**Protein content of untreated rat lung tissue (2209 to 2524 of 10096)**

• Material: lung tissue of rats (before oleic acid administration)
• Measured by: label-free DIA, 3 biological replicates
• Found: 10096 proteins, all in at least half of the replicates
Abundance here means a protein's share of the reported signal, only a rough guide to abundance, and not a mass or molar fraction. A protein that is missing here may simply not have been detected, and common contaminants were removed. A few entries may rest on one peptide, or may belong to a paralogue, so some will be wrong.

| rank | gene | name | amount (ppm) | detected in |
| --- | --- | --- | --- | --- |
| 2209 | Srp72 | Signal recognition particle subunit SRP72 | 44 | 3/3 |
| 2210 | Bzw2 | eIF5-mimic protein 1 | 44 | 3/3 |
| 2211 | Ado | 2-aminoethanethiol dioxygenase | 44 | 3/3 |
| 2212 | Arf6 | ADP-ribosylation factor 6 | 44 | 3/3 |
| 2213 | ZNF418 | Zinc finger protein 418 | 44 | 3/3 |
| 2214 | Ccar1 | Cell division cycle and apoptosis regulator 1 | 44 | 3/3 |
| 2215 | Metap1 | Methionine aminopeptidase | 44 | 3/3 |
| 2216 | Upk3b | Uroplakin 3B | 44 | 3/3 |
| 2217 | Lsm2 | LSM2 homolog, U6 small nuclear RNA and mRNA degradation associated | 44 | 3/3 |
| 2218 | Rheb | GTP-binding protein Rheb | 44 | 3/3 |
| 2219 | Acin1 | Apoptotic chromatin condensation inducer 1 | 44 | 2/3 |
| 2220 | Lgalsl | Galectin | 44 | 3/3 |
| 2221 | Afap1l1 | Actin filament-associated protein 1-like 1 | 44 | 3/3 |
| 2222 | Ago2 | Protein argonaute-2 | 44 | 3/3 |
| 2223 | Snx12 | Sorting nexin 12 | 44 | 3/3 |
| 2224 | Rbpms | RNA-binding protein with multiple splicing | 44 | 3/3 |
| 2225 | Map2k4 | mitogen-activated protein kinase kinase | 44 | 3/3 |
| 2226 | Dpm3 | Dolichol-phosphate mannosyltransferase subunit 3 | 44 | 3/3 |
| 2227 | Tbc1d23 | TBC1 domain family member 23 | 44 | 3/3 |
| 2228 | Myo1e | Unconventional myosin-Ie | 44 | 3/3 |
| 2229 | Lrrfip1 | Leucine-rich repeat flightless-interacting protein 1 | 44 | 3/3 |
| 2230 | Chchd3 | Coiled-coil-helix-coiled-coil-helix domain containing 3 | 44 | 3/3 |
| 2231 | Rdh11 | Retinol dehydrogenase 11 | 44 | 3/3 |
| 2232 | Arfgef2 | Brefeldin A-inhibited guanine nucleotide-exchange protein 2 | 44 | 3/3 |
| 2233 | Rnf213 | Ring finger protein 213 | 44 | 3/3 |
| 2234 | Rcc1 | Regulator of chromosome condensation | 44 | 3/3 |
| 2235 | Actn2 | Actinin alpha 2 | 44 | 3/3 |
| 2236 | Gcdh | Glutaryl-CoA dehydrogenase, mitochondrial | 44 | 3/3 |
| 2237 | Wipi1 | WD repeat domain, phosphoinositide interacting 1 | 44 | 3/3 |
| 2238 | Prf1 | Perforin-1 | 44 | 3/3 |
| 2239 | Specc1l | Cytospin-A | 44 | 3/3 |
| 2240 | Rab4b | Ras-related protein Rab-4B | 44 | 3/3 |
| 2241 | Inmt | Indolethylamine N-methyltransferase | 44 | 3/3 |
| 2242 | Nek9 | non-specific serine/threonine protein kinase | 44 | 3/3 |
| 2243 | Cmtm3 | CKLF-like MARVEL transmembrane domain containing 3 | 44 | 3/3 |
| 2244 | Ppp1r12c | Protein phosphatase 1 regulatory subunit | 44 | 3/3 |
| 2245 | Ppp1cc | Serine/threonine-protein phosphatase PP1-gamma catalytic subunit | 44 | 3/3 |
| 2246 | Crlf1 | Cytokine receptor-like factor 1 | 44 | 3/3 |
| 2247 | Alg2 | Alpha-1,3/1,6-mannosyltransferase ALG2 | 43 | 3/3 |
| 2248 | S100a16 | S100 calcium binding protein A16 | 43 | 3/3 |
| 2249 | Gnb5 | Guanine nucleotide-binding protein subunit beta-5 | 43 | 3/3 |
| 2250 | Znrd2 | Zinc ribbon domain containing 2 | 43 | 3/3 |
| 2251 | Arhgef17 | Rho guanine nucleotide exchange factor 17 | 43 | 3/3 |
| 2252 | Arhgap17 | Rho GTPase-activating protein 17 | 43 | 3/3 |
| 2253 | Sf3b5 | Splicing factor 3B subunit 5 | 43 | 3/3 |
| 2254 | Agfg2 | ArfGAP with FG repeats 2 | 43 | 3/3 |
| 2255 | Fnbp1 | Formin-binding protein 1 | 43 | 3/3 |
| 2256 | Rai14 | Ankycorbin | 43 | 3/3 |
| 2257 | Wdr44 | WD repeat-containing protein 44 | 43 | 3/3 |
| 2258 | Cirbp | Cold-inducible RNA-binding protein | 43 | 3/3 |
| 2259 | Gjc2 | Gap junction gamma-2 protein | 43 | 3/3 |
| 2260 | Mlkl | Mixed lineage kinase domain like pseudokinase | 43 | 3/3 |
| 2261 | Sypl1 | Synaptophysin-like 1 | 43 | 3/3 |
| 2262 | Nfyc | Nuclear transcription factor Y subunit gamma | 43 | 3/3 |
| 2263 | Fam120a | Family with sequence similarity 120A | 43 | 3/3 |
| 2264 | Ttc14 | Tetratricopeptide repeat domain 14 | 43 | 3/3 |
| 2265 | Ubr2 | E3 ubiquitin-protein ligase | 43 | 3/3 |
| 2266 | Ankrd13a | Ankyrin repeat domain 13a | 43 | 3/3 |
| 2267 | Xrn2 | 5'-3' exoribonuclease | 43 | 3/3 |
| 2268 | Nrm | Nurim | 43 | 3/3 |
| 2269 | Phgdh | D-3-phosphoglycerate dehydrogenase | 43 | 3/3 |
| 2270 | Oga | Protein O-GlcNAcase | 43 | 3/3 |
| 2271 | Ubl4a | Ubiquitin-like protein 4A | 43 | 3/3 |
| 2272 | Ifi30 | Gamma-interferon-inducible lysosomal thiol reductase | 43 | 3/3 |
| 2273 | Kpna1 | Importin subunit alpha-5 | 43 | 3/3 |
| 2274 | Casp1 | Caspase-1 | 43 | 3/3 |
| 2275 | Cert1 | Ceramide transfer protein | 43 | 3/3 |
| 2276 | Ufl1 | E3 UFM1-protein ligase 1 | 43 | 3/3 |
| 2277 | Rnf7 | Ring finger protein 7 | 43 | 3/3 |
| 2278 | Uba3 | NEDD8-activating enzyme E1 catalytic subunit | 43 | 3/3 |
| 2279 | Arhgap25 | Rho GTPase activating protein 25 | 43 | 3/3 |
| 2280 | Daam1 | Dishevelled associated activator of morphogenesis 1 | 42 | 3/3 |
| 2281 | Nfib | Nuclear factor 1 | 42 | 3/3 |
| 2282 | Manbal | Mannosidase beta like | 42 | 3/3 |
| 2283 | Sgcb | Beta-sarcoglycan | 42 | 3/3 |
| 2284 | Msra | Mitochondrial peptide methionine sulfoxide reductase | 42 | 3/3 |
| 2285 | Cplane1 | Ciliogenesis and planar polarity effector complex subunit 1 | 42 | 3/3 |
| 2286 | Serpinb10 | Serpin B10 | 42 | 3/3 |
| 2287 | Htatsf1 | HIV-1 Tat specific factor 1 | 42 | 3/3 |
| 2288 | Smarca4 | SWI/SNF-related matrix-associated actin-dependent regulator of chromatin subfamily A member 4 | 42 | 3/3 |
| 2289 | Itsn2 | Intersectin 2 | 42 | 3/3 |
| 2290 | Ear1 | Eosinophil-associated, ribonuclease A family, member 1 | 42 | 3/3 |
| 2291 | Atp6v0a1 | V-type proton ATPase 116 kDa subunit a 1 | 42 | 3/3 |
| 2292 | Ogt | UDP-N-acetylglucosamine--peptide N-acetylglucosaminyltransferase 110 kDa subunit | 42 | 3/3 |
| 2293 | Psmf1 | Proteasome inhibitor PI31 subunit | 42 | 3/3 |
| 2294 | Micu1 | Calcium uptake protein 1, mitochondrial | 42 | 3/3 |
| 2295 | Myzap | Myocardial zonula adherens protein | 42 | 3/3 |
| 2296 | Ccdc93 | Coiled-coil domain-containing protein 93 | 42 | 3/3 |
| 2297 | ENSRNOG00000065952 | Ig-like domain-containing protein | 42 | 3/3 |
| 2298 | Exoc8 | Exocyst complex component 8 | 42 | 3/3 |
| 2299 | Pcmt1 | Protein-L-isoaspartate(D-aspartate) O-methyltransferase | 42 | 3/3 |
| 2300 | Llgl1 | Lethal(2) giant larvae protein homolog 1 | 42 | 3/3 |
| 2301 | Stx8 | Syntaxin-8 | 42 | 3/3 |
| 2302 | Enah | ENAH, actin regulator | 42 | 3/3 |
| 2303 | Trim56 | RING-type E3 ubiquitin transferase | 42 | 3/3 |
| 2304 | Itga2b | Integrin subunit alpha 2b | 42 | 3/3 |
| 2305 | Prkdc | DNA-dependent protein kinase catalytic subunit | 42 | 3/3 |
| 2306 | Ube2m | Ubiquitin-conjugating enzyme E2M | 42 | 3/3 |
| 2307 | Hmox2 | Heme oxygenase 2 | 42 | 3/3 |
| 2308 | Epb41l5 | Band 4.1-like protein 5 | 42 | 3/3 |
| 2309 | Tln2 | Talin 2 | 42 | 3/3 |
| 2310 | Lamb1 | Laminin subunit beta 1 | 42 | 3/3 |
| 2311 | Pbxip1 | Pre-B-cell leukemia transcription factor-interacting protein 1 | 42 | 3/3 |
| 2312 | Rragc | Ras-related GTP-binding protein | 42 | 3/3 |
| 2313 | Vps28 | Vacuolar protein sorting-associated protein 28 homolog | 42 | 3/3 |
| 2314 | Gimap1 | GTPase, IMAP family member 1 | 42 | 3/3 |
| 2315 | Man2a1 | Alpha-mannosidase 2 | 42 | 3/3 |
| 2316 | Plod1 | Procollagen-lysine,2-oxoglutarate 5-dioxygenase 1 | 42 | 3/3 |
| 2317 | Cmas | N-acylneuraminate cytidylyltransferase | 42 | 3/3 |
| 2318 | Myh7 | Myosin-7 | 42 | 2/3 |
| 2319 | Shmt2 | Serine hydroxymethyltransferase | 42 | 3/3 |
| 2320 | Acox1 | Peroxisomal acyl-coenzyme A oxidase 1 | 42 | 3/3 |
| 2321 | Mical1 | [F-actin]-monooxygenase MICAL1 | 42 | 3/3 |
| 2322 | Atp11a | Phospholipid-transporting ATPase | 42 | 3/3 |
| 2323 | Ugt1a1 | UDP-glucuronosyltransferase 1A1 | 42 | 3/3 |
| 2324 | Dnajc5 | DnaJ homolog subfamily C member 5 | 42 | 3/3 |
| 2325 | Stim1 | Stromal interaction molecule 1 | 42 | 3/3 |
| 2326 | Mrtfb | Myocardin related transcription factor B | 42 | 3/3 |
| 2327 | Lamtor1 | Ragulator complex protein LAMTOR1 | 42 | 3/3 |
| 2328 | Synpo2 | Synaptopodin-2 | 41 | 3/3 |
| 2329 | Ugt1a6 | UDP-glucuronosyltransferase 1A6 | 41 | 3/3 |
| 2330 | Psmd6 | 26S proteasome non-ATPase regulatory subunit 6 | 41 | 3/3 |
| 2331 | Fth1 | Ferritin heavy chain | 41 | 3/3 |
| 2332 | Fcho2 | F-BAR domain only protein 2 | 41 | 3/3 |
| 2333 | Stxbp1 | Syntaxin-binding protein 1 | 41 | 3/3 |
| 2334 | Asns | Asparagine synthetase [glutamine-hydrolyzing] | 41 | 3/3 |
| 2335 | Gimap9 | GIMAP9 | 41 | 3/3 |
| 2336 | Bax | Apoptosis regulator BAX | 41 | 3/3 |
| 2337 | Pls1 | Plastin 1 | 41 | 3/3 |
| 2338 | Npl | N-acetylneuraminate lyase | 41 | 3/3 |
| 2339 | Pafah1b3 | Platelet-activating factor acetylhydrolase IB subunit alpha1 | 41 | 3/3 |
| 2340 | Rsl1d1 | Large ribosomal subunit protein uL1 | 41 | 3/3 |
| 2341 | Iqgap2 | IQ motif containing GTPase activating protein 2 | 41 | 3/3 |
| 2342 | Serpinf1 | Serpin family F member 1 | 41 | 3/3 |
| 2343 | Epx | Eosinophil peroxidase | 41 | 3/3 |
| 2344 | Dglucy | D-glutamate cyclase | 41 | 3/3 |
| 2345 | Bag1 | BAG family molecular chaperone regulator 1 | 41 | 3/3 |
| 2346 | Agpat1 | 1-acyl-sn-glycerol-3-phosphate acyltransferase | 41 | 3/3 |
| 2347 | Or5o1 | Olfactory receptor | 41 | 3/3 |
| 2348 | Exoc4 | Exocyst complex component 4 | 41 | 3/3 |
| 2349 | Lima1 | LIM domain and actin-binding protein 1 | 41 | 3/3 |
| 2350 | Ssbp1 | Single-stranded DNA-binding protein, mitochondrial | 41 | 3/3 |
| 2351 | Naa15 | N(alpha)-acetyltransferase 15, NatA auxiliary subunit | 41 | 3/3 |
| 2352 | Cox7a2l | Cytochrome c oxidase subunit 7A2 like | 41 | 3/3 |
| 2353 | Iscu | Iron-sulfur cluster assembly enzyme | 41 | 3/3 |
| 2354 | Cpox | Oxygen-dependent coproporphyrinogen-III oxidase, mitochondrial | 41 | 3/3 |
| 2355 | Rabep1 | Rab GTPase-binding effector protein 1 | 41 | 3/3 |
| 2356 | Parvb | Parvin, beta | 41 | 3/3 |
| 2357 | Ppp3cb | Serine/threonine-protein phosphatase 2B catalytic subunit beta isoform | 41 | 3/3 |
| 2358 | Nenf | Neudesin | 41 | 3/3 |
| 2359 | Ngly1 | Peptide-N(4)-(N-acetyl-beta-glucosaminyl)asparagine amidase | 41 | 3/3 |
| 2360 | Gmps | GMP synthase [glutamine-hydrolyzing] | 41 | 3/3 |
| 2361 | Aox1 | Aldehyde oxidase 1 | 41 | 3/3 |
| 2362 | Bles03 | UPF0696 protein C11orf68 homolog | 41 | 3/3 |
| 2363 | Lamb3 | Laminin subunit beta 3 | 41 | 3/3 |
| 2364 | Map1s | Microtubule-associated protein 1S | 41 | 3/3 |
| 2365 | Mybbp1a | Myb-binding protein 1A | 41 | 3/3 |
| 2366 | Ddi2 | DNA damage inducible 1 homolog 2 | 41 | 3/3 |
| 2367 | Phldb1 | Pleckstrin homology-like domain family B member 1 | 41 | 3/3 |
| 2368 | Plcd1 | 1-phosphatidylinositol 4,5-bisphosphate phosphodiesterase delta-1 | 41 | 3/3 |
| 2369 | Urod | Uroporphyrinogen decarboxylase | 41 | 3/3 |
| 2370 | Lims2 | LIM and senescent cell antigen-like-containing domain protein | 41 | 3/3 |
| 2371 | Gsto1 | Glutathione S-transferase omega-1 | 41 | 3/3 |
| 2372 | Mob4 | MOB-like protein phocein | 41 | 3/3 |
| 2373 | Fbxo6 | F-box only protein 6 | 41 | 3/3 |
| 2374 | Eml4 | EMAP like 4 | 40 | 3/3 |
| 2375 | Emc4 | ER membrane protein complex subunit 4 | 40 | 3/3 |
| 2376 | Dock7 | Dedicator of cytokinesis 7 | 40 | 3/3 |
| 2377 | Vcpip1 | Deubiquitinating protein VCPIP1 | 40 | 3/3 |
| 2378 | Gfpt1 | Glutamine--fructose-6-phosphate aminotransferase [isomerizing] 1 | 40 | 3/3 |
| 2379 | Ndufv3 | NADH dehydrogenase [ubiquinone] flavoprotein 3, mitochondrial | 40 | 3/3 |
| 2380 | Pofut1 | GDP-fucose protein O-fucosyltransferase 1 | 40 | 3/3 |
| 2381 | Cluh | Clustered mitochondria protein homolog | 40 | 3/3 |
| 2382 | Bpnt1 | 3'(2'),5'-bisphosphate nucleotidase 1 | 40 | 3/3 |
| 2383 | Lipe | Hormone-sensitive lipase | 40 | 3/3 |
| 2384 | Epm2aip1 | EPM2A interacting protein 1 | 40 | 3/3 |
| 2385 | Ergic3 | Endoplasmic reticulum-Golgi intermediate compartment protein | 40 | 3/3 |
| 2386 | LOC120095659 | Stefin-2-like | 40 | 3/3 |
| 2387 | Brcc3 | Lys-63-specific deubiquitinase BRCC36 | 40 | 3/3 |
| 2388 | Trappc8 | Trafficking protein particle complex subunit 8 | 40 | 3/3 |
| 2389 | GLTP | Glycolipid transfer protein | 40 | 3/3 |
| 2390 | Fyn | Tyrosine-protein kinase Fyn | 40 | 3/3 |
| 2391 | Gba1 | Glucosylceramidase | 40 | 3/3 |
| 2392 | Apcs | Serum amyloid P-component | 40 | 3/3 |
| 2393 | Pacs1 | Phosphofurin acidic cluster sorting protein 1 | 40 | 3/3 |
| 2394 | Sipa1 | Signal-induced proliferation-associated 1 | 40 | 3/3 |
| 2395 | Lnpep | Leucyl-cystinyl aminopeptidase | 40 | 3/3 |
| 2396 | Pdpr | Pyruvate dehydrogenase phosphatase regulatory subunit | 40 | 3/3 |
| 2397 | Crip1 | Cysteine-rich protein 1 | 40 | 3/3 |
| 2398 | Utp3 | Something about silencing protein 10 | 40 | 3/3 |
| 2399 | Npc1 | NPC intracellular cholesterol transporter 1 | 40 | 3/3 |
| 2400 | Cfhr2l1 | Cfh protein | 40 | 3/3 |
| 2401 | Pter | N-acetyltaurine hydrolase | 40 | 3/3 |
| 2402 | Ghitm | Growth hormone-inducible transmembrane protein | 40 | 3/3 |
| 2403 | Rala | Ras-related protein Ral-A | 40 | 3/3 |
| 2404 | Glipr2 | GLI pathogenesis-related 2 | 40 | 3/3 |
| 2405 | B3glct | Beta 3-glucosyltransferase | 40 | 3/3 |
| 2406 | Tbcd | Tubulin-specific chaperone D | 40 | 3/3 |
| 2407 | Nup133 | Nucleoporin 133 | 40 | 3/3 |
| 2408 | Tmed2 | Transmembrane emp24 domain-containing protein 2 | 40 | 3/3 |
| 2409 | Sh3glb1 | Endophilin-B1 | 40 | 3/3 |
| 2410 | Gapvd1 | GTPase activating protein and VPS9 domains 1 | 40 | 3/3 |
| 2411 | Ric8a | Chaperone Ric-8A | 40 | 3/3 |
| 2412 | Tbc1d8 | TBC1 domain family, member 8 | 40 | 3/3 |
| 2413 | Rbm10 | RNA-binding protein 10 | 40 | 3/3 |
| 2414 | Thrap3 | Thyroid hormone receptor-associated protein 3 | 40 | 3/3 |
| 2415 | Agl | Glycogen debranching enzyme | 40 | 3/3 |
| 2416 | Pelo | Protein pelota homolog | 40 | 3/3 |
| 2417 | Sgta | Small glutamine-rich tetratricopeptide repeat-containing protein alpha | 40 | 3/3 |
| 2418 | Ikbkb | Inhibitor of nuclear factor kappa-B kinase subunit beta | 40 | 3/3 |
| 2419 | Nup58 | Nucleoporin p58/p45 | 40 | 3/3 |
| 2420 | Gga2 | Golgi associated, gamma adaptin ear containing, ARF binding protein 2 | 40 | 3/3 |
| 2421 | Cdkn2c | Cyclin-dependent kinase inhibitor 2C | 40 | 3/3 |
| 2422 | Pex14 | Peroxisomal membrane protein PEX14 | 39 | 3/3 |
| 2423 | Jam2 | Junctional adhesion molecule 2 | 39 | 3/3 |
| 2424 | Eif3k | Eukaryotic translation initiation factor 3 subunit K | 39 | 3/3 |
| 2425 | Rilpl1 | RILP-like protein 1 | 39 | 3/3 |
| 2426 | Ipo4 | Importin 4 | 39 | 3/3 |
| 2427 | Cdc42bpb | Serine/threonine-protein kinase MRCK beta | 39 | 3/3 |
| 2428 | Gclm | Glutamate--cysteine ligase regulatory subunit | 39 | 3/3 |
| 2429 | Timm50 | Mitochondrial import inner membrane translocase subunit TIM50 | 39 | 3/3 |
| 2430 | Arl2 | ADP-ribosylation factor-like protein 2 | 39 | 3/3 |
| 2431 | Eno3 | Beta-enolase | 39 | 3/3 |
| 2432 | Yes1 | Tyrosine-protein kinase Yes | 39 | 3/3 |
| 2433 | Chordc1 | Cysteine and histidine-rich domain-containing protein 1 | 39 | 3/3 |
| 2434 | Dhx29 | ATP-dependent RNA helicase DHX29 | 39 | 3/3 |
| 2435 | Suox | Sulfite oxidase, mitochondrial | 39 | 3/3 |
| 2436 | Kntc1 | Kinetochore associated 1 | 39 | 3/3 |
| 2437 | Nck2 | Cytoplasmic protein | 39 | 3/3 |
| 2438 | Rbms1 | RNA-binding motif, single-stranded-interacting protein 1 | 39 | 3/3 |
| 2439 | Ctsl | Procathepsin L | 39 | 3/3 |
| 2440 | Casp3 | Caspase-3 | 39 | 3/3 |
| 2441 | Nrdc | Nardilysin | 39 | 3/3 |
| 2442 | Rab29 | Ras-related protein Rab-7L1 | 39 | 3/3 |
| 2443 | Dnajb6 | DnaJ homolog subfamily B member 6 | 39 | 3/3 |
| 2444 | Timm44 | Mitochondrial import inner membrane translocase subunit TIM44 | 39 | 3/3 |
| 2445 | Arap3 | ArfGAP with RhoGAP domain, ankyrin repeat and PH domain 3 | 39 | 3/3 |
| 2446 | Arhgef26 | Rho guanine nucleotide exchange factor 26 | 39 | 3/3 |
| 2447 | Apbb1ip | Amyloid beta A4 precursor protein-binding family B member 1-interacting protein | 39 | 3/3 |
| 2448 | Tspan7 | Tetraspanin | 39 | 3/3 |
| 2449 | Nasp | Nuclear autoantigenic sperm protein | 39 | 3/3 |
| 2450 | Cpn2 | Carboxypeptidase N subunit 2 | 39 | 3/3 |
| 2451 | Ppme1 | Protein phosphatase methylesterase 1 | 39 | 3/3 |
| 2452 | Sco1 | Synthesis of cytochrome C oxidase 1 | 39 | 3/3 |
| 2453 | Sin3b | SIN3 transcription regulator family member B | 39 | 3/3 |
| 2454 | Man2c1 | Alpha-mannosidase 2C1 | 38 | 3/3 |
| 2455 | Enpp4 | bis(5'-adenosyl)-triphosphatase | 38 | 3/3 |
| 2456 | Btf3 | Transcription factor BTF3 | 38 | 3/3 |
| 2457 | Shroom2 | Protein Shroom2 | 38 | 3/3 |
| 2458 | Gale | UDP-glucose 4-epimerase | 38 | 3/3 |
| 2459 | Plekha1 | Pleckstrin homology domain containing A1 | 38 | 3/3 |
| 2460 | Smpd2 | Sphingomyelin phosphodiesterase 2 | 38 | 3/3 |
| 2461 | Pi4k2a | Phosphatidylinositol 4-kinase type 2-alpha | 38 | 3/3 |
| 2462 | Gatd1 | Glutamine amidotransferase-like class 1 domain-containing protein 1 | 38 | 3/3 |
| 2463 | Gp1ba | Glycoprotein Ib platelet subunit alpha | 38 | 3/3 |
| 2464 | Cul5 | Cullin-5 | 38 | 3/3 |
| 2465 | Mon2 | Protein MON2 homolog | 38 | 3/3 |
| 2466 | Rbbp9 | Serine hydrolase RBBP9 | 38 | 3/3 |
| 2467 | Gca | Grancalcin | 38 | 3/3 |
| 2468 | AABR07009572.1 | small monomeric GTPase | 38 | 3/3 |
| 2469 | Hexa | Beta-hexosaminidase subunit alpha | 38 | 3/3 |
| 2470 | Sympk | Symplekin scaffold protein | 38 | 3/3 |
| 2471 | Zbtb1 | Zinc finger and BTB domain containing 1 | 38 | 3/3 |
| 2472 | Ilkap | Integrin-linked kinase-associated serine/threonine phosphatase 2C | 38 | 3/3 |
| 2473 | Ckap5 | Cytoskeleton associated protein 5 | 38 | 3/3 |
| 2474 | Ufd1 | Ubiquitin recognition factor in ER-associated degradation protein 1 | 38 | 3/3 |
| 2475 | Creg1 | Cellular repressor of E1A-stimulated genes 1 | 38 | 3/3 |
| 2476 | Emd | Emerin | 38 | 3/3 |
| 2477 | Hip1r | Huntingtin interacting protein 1 related | 38 | 3/3 |
| 2478 | Synpo | Synaptopodin | 38 | 3/3 |
| 2479 | Tcof1 | Treacle ribosome biogenesis factor 1 | 38 | 3/3 |
| 2480 | Alox15 | Polyunsaturated fatty acid lipoxygenase ALOX15 | 38 | 3/3 |
| 2481 | ENSRNOG00000064086 | Ig-like domain-containing protein | 38 | 3/3 |
| 2482 | Abcg3l4 | ATP-binding cassette, subfamily G (WHITE), member 3-like 4 | 38 | 3/3 |
| 2483 | Gorasp2 | Golgi reassembly-stacking protein 2 | 38 | 3/3 |
| 2484 | Fip1l1 | Pre-mRNA 3'-end-processing factor FIP1 | 38 | 3/3 |
| 2485 | Naxd | ATP-dependent (S)-NAD(P)H-hydrate dehydratase | 38 | 3/3 |
| 2486 | Lypla2 | Acyl-protein thioesterase 2 | 38 | 3/3 |
| 2487 | Dnm3 | Dynamin-3 | 38 | 3/3 |
| 2488 | Sec62 | Translocation protein SEC62 | 38 | 3/3 |
| 2489 | Mapk9 | Mitogen-activated protein kinase 9 | 38 | 3/3 |
| 2490 | Ift57 | Intraflagellar transport protein 57 homolog | 38 | 3/3 |
| 2491 | Acadsb | Short/branched chain specific acyl-CoA dehydrogenase, mitochondrial | 38 | 3/3 |
| 2492 | Scly | Selenocysteine lyase | 38 | 3/3 |
| 2493 | Tubg1 | Tubulin gamma-1 chain | 38 | 3/3 |
| 2494 | Aspa | Aspartoacylase | 38 | 3/3 |
| 2495 | Sec24a | SEC24 homolog A, COPII coat complex component | 38 | 3/3 |
| 2496 | Smad2 | Mothers against decapentaplegic homolog 2 | 38 | 3/3 |
| 2497 | Fmnl3 | Formin-like 3 | 38 | 3/3 |
| 2498 | Magi3 | Membrane-associated guanylate kinase, WW and PDZ domain-containing protein 3 | 38 | 3/3 |
| 2499 | Glg1 | Golgi apparatus protein 1 | 38 | 3/3 |
| 2500 | Gmds | GDP-mannose 4,6-dehydratase | 38 | 3/3 |
| 2501 | Gpm6b | Neuronal membrane glycoprotein M6-b | 38 | 3/3 |
| 2502 | Lgmn | Legumain | 37 | 3/3 |
| 2503 | Aldh1l1 | Cytosolic 10-formyltetrahydrofolate dehydrogenase | 37 | 3/3 |
| 2504 | Tek | receptor protein-tyrosine kinase | 37 | 3/3 |
| 2505 | Ndufb4 | NADH dehydrogenase [ubiquinone] 1 beta subcomplex subunit 4 | 37 | 3/3 |
| 2506 | Tbc1d9b | TBC1 domain family member 9B | 37 | 3/3 |
| 2507 | Mvb12a | Multivesicular body subunit 12A | 37 | 3/3 |
| 2508 | Surf1 | Surfeit locus protein 1 | 37 | 3/3 |
| 2509 | Renbp | N-acylglucosamine 2-epimerase | 37 | 3/3 |
| 2510 | Pde2a | cGMP-dependent 3',5'-cyclic phosphodiesterase | 37 | 3/3 |
| 2511 | Itga5 | Integrin subunit alpha 5 | 37 | 3/3 |
| 2512 | Palmd | Palmdelphin | 37 | 3/3 |
| 2513 | Gtf2b | Transcription initiation factor IIB | 37 | 3/3 |
| 2514 | Tbcc | Tubulin folding cofactor C | 37 | 3/3 |
| 2515 | Syn2 | Synapsin-2 | 37 | 3/3 |
| 2516 | Ahsp | Alpha hemoglobin stabilizing protein | 37 | 3/3 |
| 2517 | Kyat3 | Kynurenine--oxoglutarate transaminase 3 | 37 | 3/3 |
| 2518 | Lage3 | L antigen family, member 3 | 37 | 3/3 |
| 2519 | Ppih | Peptidyl-prolyl cis-trans isomerase | 37 | 3/3 |
| 2520 | Bbs7 | Bardet-Biedl syndrome 7 protein homolog | 37 | 3/3 |
| 2521 | C2 | Complement C2 | 37 | 3/3 |
| 2522 | Adprs | ADP-ribosylhydrolase ARH3 | 37 | 3/3 |
| 2523 | Eps8l1 | EPS8-like 1 | 37 | 3/3 |
| 2524 | Fmo5 | Flavin-containing monooxygenase 5 | 37 | 3/3 |